**Indole-3-acetaldehyde oxidase (AAO2) in Arabidopsis thaliana**

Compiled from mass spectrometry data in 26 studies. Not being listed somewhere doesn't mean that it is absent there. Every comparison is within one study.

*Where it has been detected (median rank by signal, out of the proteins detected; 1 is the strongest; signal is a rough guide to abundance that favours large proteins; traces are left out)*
- cultured cells — no. 1500 of 3500 (3 studies, 1200 to 1900)
- root — no. 2000 of 4800 (5 studies, 1700 to 3500)
- whole plant — no. 2000 of 4800 (4 studies, 1400 to 2500)
- shoot — no. 2000 of 4400 (3 studies, 1800 to 3700)
- seedling — no. 2300 of 5400 (9 studies, middle half 2000 to 3100)
- leaf epidermis — no. 2600 of 3700 (1 study)

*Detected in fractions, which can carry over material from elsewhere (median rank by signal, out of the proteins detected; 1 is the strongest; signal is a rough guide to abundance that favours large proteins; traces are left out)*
- hypocotyl, cytosol — no. 610 of 2900 (1 study)

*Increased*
- 48 h white light vs 0 h (etiolated) [whole seedlings of Arabidopsis thaliana Col-0 grown 3 days in the dark]: 1.7-fold (n=3)
- 72 h white light vs 0 h (etiolated) [whole seedlings of Arabidopsis thaliana Col-0 grown 3 days in the dark]: 3.6-fold (n=3)
- 96 h white light vs 0 h (etiolated) [whole seedlings of Arabidopsis thaliana Col-0 grown 3 days in the dark]: 3.6-fold (n=3)
- var1-1 mutant vs wild type, under cold stress at 12 °C [whole Arabidopsis thaliana plants]: 3.6-fold (n=3)
- light-grown vs dark-grown [Arabidopsis thaliana cell suspension cultures]: 11-fold (n=4)
- nitrogen starvation vs control with nitrogen, in atg8 nine-gene mutant [Arabidopsis thaliana plants]: 1.6-fold (n=4)